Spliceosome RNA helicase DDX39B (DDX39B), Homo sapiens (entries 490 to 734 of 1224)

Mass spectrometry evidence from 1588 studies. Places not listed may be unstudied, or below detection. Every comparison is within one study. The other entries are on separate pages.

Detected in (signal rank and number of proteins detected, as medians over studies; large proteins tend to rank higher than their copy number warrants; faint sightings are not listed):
HGEK-16 gingival keratinocytes: rank 380 of 3100 (1 study)
differentiated SH-SY5Y cells: rank 250 of 1300 (1 study)
myospheres: rank 340 of 2500 (1 study)
internal thoracic artery endothelial cells: rank 380 of 3000 (1 study)
double-positive cells: rank 530 of 5800 (1 study)
MRC-5 cells: rank 410 of 3500 (3 studies, 370 to 600)
ileum: rank 410 of 3500 (1 study)
placental villi: rank 400 of 3200 (1 study)
Huh7 cells (Homo sapiens with Zika virus): rank 300 of 1800 (1 study)
epidermis: rank 320 of 2100 (4 studies, 130 to 710)
nasal epithelium ALI culture (Homo sapiens with Severe acute respiratory syndrome coronavirus 2): rank 460 of 4300 (1 study)
SiHa cells: rank 270 of 1400 (1 study)
LP-1 cells: rank 640 of 8100 (1 study)
peripheral blood mononuclear cells: rank 550 of 5900 (5 studies, 260 to 3500)
dentate gyrus: rank 500 of 4900 (1 study)
leukemic stem/progenitor cells: rank 630 of 7800 (1 study)
articular cartilage: rank 450 of 3800 (2 studies, 390 to 500)
naive pluripotent stem cells: rank 470 of 4300 (1 study)
Caco-2 cells: rank 480 of 4500 (7 studies, 150 to 2000)
meningioma: rank 290 of 1600 (2 studies, 280 to 290)
low-grade serous ovarian cancer cells: rank 420 of 3400 (1 study)
DAOY cells: rank 560 of 5900 (2 studies, 92 to 1000)
iPSC-derived astrocytes: rank 600 of 6800 (4 studies, 260 to 1200)
urothelial tumor cells: rank 450 of 3700 (1 study)
LS174T cells: rank 500 of 4700 (2 studies, 370 to 640)
3D bone model: rank 420 of 3300 (1 study)
melanoma: rank 630 of 7300 (3 studies, 430 to 660)
HUVEC: rank 570 of 6000 (7 studies, 200 to 860)
colon: rank 490 of 4300 (9 studies, middle half 290 to 630)
TIG-3 cells: rank 610 of 6700 (1 study)
epithelium overlying fibroblastic foci: rank 370 of 2500 (1 study)
hepatic stellate cells: rank 600 of 6400 (1 study)
glomeruli: rank 300 of 1600 (3 studies, 210 to 310)
endometrium: rank 470 of 4000 (1 study)
SK-MEL-28 cells: rank 620 of 7000 (2 studies, 320 to 930)
T24 cells: rank 500 of 4400 (4 studies, 140 to 840)
UM-UC-3 cells: rank 480 of 4100 (2 studies, 180 to 790)
placental villi (Homo sapiens with Zika virus): rank 430 of 3200 (1 study)
fibroblasts: rank 580 of 5700 (6 studies, 84 to 1400)
iris: rank 400 of 2800 (1 study)
skin: rank 410 of 2900 (13 studies, middle half 300 to 650)
CD4+ CAR-T cells: rank 550 of 5100 (1 study)
trigeminal ganglion: rank 370 of 2300 (1 study)
BLM cells: rank 680 of 7700 (1 study)
breast cell lines: rank 380 of 2300 (1 study)
HGEK-16 gingival keratinocytes (Homo sapiens with Aggregatibacter aphrophilus with Aggregatibacter actinomycetemcomitans): rank 450 of 3300 (1 study)
monocytes: rank 420 of 2900 (4 studies, 320 to 530)
SUM159PT cells: rank 580 of 5600 (6 studies, 180 to 1600)
HGEK-16 gingival keratinocytes (Homo sapiens with Aggregatibacter aphrophilus): rank 450 of 3300 (1 study)
monocytes (Homo sapiens with Zika virus): rank 420 of 2800 (1 study)
urothelial tumoroids: rank 480 of 3800 (1 study)
brain endothelial cells: rank 730 of 8500 (1 study)
placenta barrier model: rank 660 of 7000 (1 study)
SiHa cells (Homo sapiens with Human papillomavirus type 16): rank 500 of 3900 (1 study)
NB4 cells: rank 560 of 4900 (2 studies, 150 to 960)
LNCaP cells: rank 560 of 5000 (8 studies, middle half 200 to 780)
JHOC-5 cells: rank 660 of 6900 (2 studies, 130 to 1200)
PANC-1 and stellate cell co-culture: rank 380 of 2200 (1 study)
pleura: rank 600 of 5500 (1 study)
thyroid: rank 350 of 1900 (3 studies, 320 to 630)
iPSC-derived microglia: rank 560 of 4800 (4 studies, 290 to 920)
A673 cells: rank 620 of 5900 (2 studies, 550 to 700)
cardiac endothelial cells: rank 740 of 8400 (1 study)
MSTO-211H spheroids: rank 160 of 360 (1 study)
monocyte-derived macrophages: rank 510 of 3900 (10 studies, middle half 420 to 620)
SNU-C5 cells (Homo sapiens with Escherichia coli): rank 780 of 9100 (1 study)
melanoma tumor: rank 430 of 2700 (1 study)
menstrual blood-derived mesenchymal stem cells: rank 300 of 1300 (1 study)
BJ fibroblasts: rank 420 of 2500 (1 study)
293T cells: rank 620 of 5400 (2 studies, 57 to 1200)
fibroblasts (Homo sapiens with Murine respirovirus): rank 720 of 7300 (1 study)
A-498 cells: rank 620 of 5300 (2 studies, 360 to 870)
lung microvascular endothelial cells: rank 570 of 4600 (1 study)
liver endothelial cells: rank 780 of 8400 (1 study)
SNU-423 cells: rank 690 of 6600 (1 study)
HSC-6 cells: rank 480 of 3200 (1 study)
SNU-387 cells: rank 680 of 6300 (2 studies, 320 to 1000)
anterior lens capsule: rank 630 of 5500 (1 study)
HEK293A cells: rank 570 of 4400 (1 study)
breast: rank 440 of 2600 (5 studies, 330 to 650)
LX-2 cells: rank 740 of 7300 (2 studies, 230 to 1200)
myoblasts: rank 450 of 2700 (2 studies, 280 to 610)
SNU-C5 cells: rank 770 of 8000 (1 study)
pancreatic ductal adenocarcinoma cells: rank 330 of 1400 (1 study)
BT12 cells: rank 420 of 2400 (1 study)
nasal mucosa: rank 550 of 4000 (1 study)
H292 cells: rank 360 of 1700 (1 study)
esophagus: rank 510 of 3400 (5 studies, 130 to 1200)
A549 cells (Homo sapiens with Simian adenovirus Y25 with Severe acute respiratory syndrome coronavirus 2): rank 700 of 6400 (1 study)
pancreatic tumor stroma: rank 390 of 1900 (1 study)
kidney tubulointerstitium: rank 730 of 6800 (1 study)
cardiac fibroblasts: rank 500 of 3200 (2 studies, 360 to 640)
bone marrow: rank 550 of 3800 (2 studies, 310 to 790)
lung: rank 510 of 3200 (10 studies, middle half 360 to 670)
amniotic fluid cells: rank 460 of 2700 (1 study)
U1 cells (Homo sapiens with Human immunodeficiency virus 1): rank 720 of 6400 (1 study)
macrophages: rank 560 of 3900 (1 study)
tumor: rank 720 of 6200 (1 study)
HFFF2 cells (Homo sapiens with Human betaherpesvirus 5): rank 750 of 6800 (1 study)
lung endothelial cells: rank 840 of 8500 (1 study)
mitral valve: rank 500 of 3000 (1 study)
Caco-2 cells (Homo sapiens with Severe acute respiratory syndrome coronavirus 2): rank 650 of 5100 (4 studies, 290 to 1700)
NCI-H292 cells: rank 420 of 2000 (1 study)
iPSC-derived neural cells: rank 840 of 8300 (1 study)
SCC-25 cells: rank 530 of 3300 (1 study)
high-grade glioma: rank 540 of 3500 (2 studies, 200 to 890)
intestinal organoids: rank 320 of 1200 (2 studies, 250 to 390)
liver: rank 640 of 4700 (21 studies, middle half 530 to 780)
stratum corneum: rank 550 of 3500 (1 study)
kidney endothelial cells: rank 860 of 8500 (1 study)
Purkinje cells: rank 550 of 3400 (1 study)
iPSC-derived macrophages: rank 630 of 4500 (4 studies, 240 to 1300)
femoral artery: rank 570 of 3600 (1 study)
cytotrophoblast progenitor cells: rank 510 of 2900 (1 study)
endothelial colony forming cells: rank 870 of 8300 (1 study)
alveolar type 2 epithelial cells: rank 480 of 2600 (1 study)
A1847 cells: rank 630 of 4400 (1 study)
glioblastoma: rank 680 of 5000 (6 studies, 290 to 1400)
stem cell-derived cardiomyocyte aggregates: rank 610 of 4000 (1 study)
pancreatic stellate cells: rank 510 of 2800 (2 studies, 460 to 560)
1321N1 cells: rank 1000 of 11000 (1 study)
thoracic aorta: rank 800 of 6800 (1 study)
ReN-derived astrocytes: rank 470 of 2300 (1 study)
olfactory bulb: rank 540 of 3000 (2 studies, 370 to 700)
tumor-associated macrophages: rank 680 of 4700 (2 studies, 510 to 850)
NALM-6 cells: rank 900 of 8100 (1 study)
hTERT-BJ-5ta fibroblasts: rank 480 of 2300 (1 study)
brain microvascular endothelial cells: rank 700 of 4900 (5 studies, 150 to 1100)
infrarenal aorta: rank 490 of 2300 (1 study)
MOLT-4 cells: rank 750 of 5600 (2 studies, 680 to 820)
bone marrow leukemic blasts: rank 470 of 2200 (1 study)
tumor interstitial fluid: rank 380 of 1400 (2 studies, 290 to 460)
right atrium: rank 740 of 5200 (2 studies, 690 to 780)
ACHN cells: rank 600 of 3400 (1 study)
trophoblast stem cells: rank 730 of 5200 (2 studies, 380 to 1100)
cancer cell lines: rank 850 of 6900 (2 studies, 680 to 1000)
colon submucosa/wall: rank 560 of 3000 (1 study)
bronchoalveolar lavage fluid: rank 460 of 2000 (3 studies, 300 to 1000)
cartilage chondrocytes: rank 570 of 3100 (1 study)
HFFF2 cells: rank 840 of 6700 (1 study)
OPM-2 cells: rank 930 of 8100 (1 study)
SaOS-2 cells: rank 860 of 7000 (1 study)
intrahepatic cholangiocarcinoma cell lines: rank 530 of 2700 (1 study)
ascending colon: rank 490 of 2300 (1 study)
valve interstitial cells: rank 900 of 7600 (1 study)
tonsil: rank 620 of 3600 (2 studies, 620 to 630)
SK-OV-3 cells: rank 650 of 3900 (5 studies, 160 to 1300)
blood outgrowth endothelial cells: rank 950 of 8300 (1 study)
iPSC-derived neural stem cells (Homo sapiens with Zika virus): rank 400 of 1500 (1 study)
THP-1 cells (Homo sapiens with Mycobacterium marinum): rank 580 of 3100 (1 study)
substantia nigra: rank 750 of 5000 (2 studies, 460 to 1000)
podocytes: rank 540 of 2700 (2 studies, 370 to 720)
bone marrow mesenchymal stromal cells: rank 740 of 4800 (2 studies, 400 to 1100)
bile: rank 480 of 2000 (2 studies, 390 to 570)
SNU-475 cells: rank 340 of 1000 (1 study)
iPSC-derived neuronal cells: rank 930 of 7600 (1 study)
kidney cortex: rank 590 of 3100 (3 studies, 130 to 600)
dermal fibroblasts: rank 780 of 5300 (10 studies, middle half 500 to 860)
Caki-2 cells: rank 490 of 2100 (2 studies, 270 to 700)
alveoli: rank 400 of 1400 (1 study)
NCI-H1650 cells: rank 620 of 3300 (1 study)
1BR3-hTERT cells: rank 920 of 7400 (1 study)
esophageal epithelium: rank 540 of 2500 (1 study)
adipocytes: rank 670 of 3700 (2 studies, 490 to 850)
iPSC-derived neural stem cells: rank 420 of 1500 (1 study)
IMR-90 cells: rank 950 of 7500 (1 study)
fibroblastic foci: rank 490 of 2000 (2 studies, 460 to 530)
pelvis: rank 820 of 5400 (1 study)
ACH-3P cells: rank 570 of 2600 (1 study)
NIH:OVCAR-3 cells: rank 790 of 4900 (1 study)
Huh7 cells (Homo sapiens with Severe acute respiratory syndrome coronavirus 2): rank 860 of 5900 (2 studies, 400 to 1300)
left atrium: rank 820 of 5300 (1 study)
myoblasts (Homo sapiens with Zika virus): rank 650 of 3300 (1 study)
iPSC-derived neural stem cells (Homo sapiens with Dengue virus): rank 440 of 1500 (1 study)
limbal epithelial stem cells: rank 730 of 4100 (1 study)
skeletal muscle myotubes: rank 670 of 3400 (2 studies, 640 to 700)
cartilage: rank 290 of 620 (1 study)
bile duct: rank 600 of 2800 (2 studies, 460 to 740)
mature monocyte-derived dendritic cells: rank 710 of 3800 (1 study)
kidney: rank 620 of 3000 (7 studies, 300 to 770)
3D intestinal model (Homo sapiens with Entamoeba histolytica): rank 400 of 1200 (1 study)
ECRF24 cells: rank 670 of 3300 (1 study)
visceral adipose tissue: rank 550 of 2300 (3 studies, 500 to 720)
MM.1S cells: rank 880 of 5600 (8 studies, middle half 580 to 1100)
tubulointerstitium: rank 420 of 1300 (1 study)
leukocytes: rank 350 of 880 (1 study)
left ventricle: rank 840 of 5000 (5 studies, 630 to 1500)
myotubes: rank 600 of 2500 (3 studies, 240 to 780)
oral squamous cell carcinoma tissue: rank 490 of 1700 (1 study)
glomerulus: rank 450 of 1400 (5 studies, 350 to 820)
blood neutrophils: rank 700 of 3500 (10 studies, middle half 490 to 1200)
bladder cancer cell lines: rank 840 of 4900 (1 study)
white matter: rank 720 of 3600 (3 studies, 570 to 1500)
HFF cells infected with parasites (Toxoplasma gondii with Homo sapiens): rank 760 of 4000 (1 study)
sonicate fluid: rank 630 of 2700 (1 study)
olfactory neuroepithelial cells: rank 650 of 2900 (1 study)
pericytes: rank 970 of 6500 (1 study)
HEK293T cells (Homo sapiens with Human immunodeficiency virus 1): rank 340 of 800 (1 study)
HEL cells: rank 900 of 5500 (1 study)
Calu-3 cells: rank 1100 of 7400 (2 studies, 480 to 1600)
cholangiocytes: rank 1100 of 7500 (1 study)
induced regulatory T cells: rank 740 of 3500 (1 study)
mature scar: rank 470 of 1400 (1 study)
3D intestinal model: rank 410 of 1100 (1 study)
intestinal organoid monolayers (Homo sapiens with microbial community): rank 1000 of 6300 (1 study)
Hs68 cells: rank 430 of 1200 (1 study)
cerebellar cortex: rank 500 of 1500 (1 study)
exocrine pancreas: rank 990 of 5800 (2 studies, 240 to 1700)
CA1 region of hippocampus: rank 950 of 5300 (1 study)
293T cells (Homo sapiens with Severe acute respiratory syndrome coronavirus 2): rank 1100 of 7600 (1 study)
lung alveoli: rank 540 of 1700 (1 study)
cancer-associated fibroblasts: rank 1100 of 6700 (2 studies, 640 to 1500)
luminal progenitor cells: rank 1000 of 5800 (1 study)
distal colon: rank 520 of 1600 (1 study)
proximal colon: rank 520 of 1600 (1 study)
HCCLM3 cells: rank 1000 of 5800 (1 study)
intracellular in epithelial cells (Pseudomonas aeruginosa with Homo sapiens): rank 860 of 4200 (1 study)
testicular peritubular cells: rank 670 of 2600 (2 studies, 600 to 750)
hepatocytes: rank 830 of 3800 (6 studies, 560 to 1100)
KMS-34 cells: rank 920 of 4700 (1 study)
HCA2 fibroblasts: rank 600 of 2000 (1 study)
CD8+ CAR-T cells: rank 1100 of 6400 (1 study)
hair shaft: rank 280 of 440 (1 study)
osteosarcoma cells: rank 1100 of 7100 (1 study)
rectal cancer: rank 860 of 4000 (1 study)
Huh7 cells (Homo sapiens with SARS coronavirus): rank 1100 of 6500 (1 study)
SK-BR-3 cells: rank 1000 of 5600 (3 studies, 260 to 1700)
terminal ileum: rank 540 of 1500 (1 study)
left ventricle myocardium: rank 720 of 2700 (2 studies, 560 to 890)
CD4+CCR6+ T cells: rank 980 of 5000 (1 study)
intestine: rank 670 of 2400 (2 studies, 150 to 1200)
monocyte-derived mature dendritic cells: rank 870 of 3900 (1 study)
testis: rank 870 of 3900 (2 studies, 540 to 1200)
cerebral cortex: rank 1100 of 5600 (3 studies, 970 to 2500)
LN-229 cells: rank 620 of 2000 (2 studies, 520 to 720)
JJN-3 cells: rank 1300 of 8400 (1 study)
UMRC-2 cells: rank 690 of 2400 (1 study)
MKN45 cells: rank 700 of 2400 (1 study)
neuroepithelial stem cells: rank 810 of 3200 (1 study)
giant cell tumor of bone cells: rank 1200 of 7000 (1 study)
Caki-1 cells: rank 670 of 2200 (3 studies, 460 to 790)
middle temporal gyrus: rank 820 of 3200 (1 study)
perirhinal cortex: rank 1000 of 4900 (1 study)
astrocytes: rank 920 of 4000 (3 studies, 760 to 1300)
monocyte-derived mature dendritic cells (Homo sapiens with Human alphaherpesvirus 1): rank 910 of 3900 (1 study)